Uncharacterized protein (SAUSA300_0046), Staphylococcus aureus [A0A0H2XF21]

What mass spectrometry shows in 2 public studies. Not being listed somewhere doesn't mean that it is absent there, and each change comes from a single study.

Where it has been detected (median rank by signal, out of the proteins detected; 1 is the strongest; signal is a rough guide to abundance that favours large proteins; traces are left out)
cultured cells	#1100 of 1900 (2 studies, 1000 to 1100)

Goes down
Staphylococcus aureus USA300 Lac (JE2) cells | 6 µM L15 (5 h) vs DMSO | 1.6× (n=4)
cells of Staphylococcus aureus USA300 LAC grown in TSB | 6 h vs 3 h of growth | 4.7× (n=4)
cells of Staphylococcus aureus USA300 LAC grown in TSB | 16 h vs 3 h of growth | 17× (n=4)